Title: AKR7L – Aldo-keto reductase family 7 like (gene/pseudogene), Equus caballus

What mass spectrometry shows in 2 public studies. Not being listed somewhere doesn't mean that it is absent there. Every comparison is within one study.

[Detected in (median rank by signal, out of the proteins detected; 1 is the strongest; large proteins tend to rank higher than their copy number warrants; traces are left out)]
articular cartilage; #600 of 3000 (1 study)
deep digital flexor tendon; #1100 of 3900 (1 study)
superficial digital flexor tendon; #1200 of 4600 (1 study)
common digital extensor tendon; #1200 of 3800 (1 study)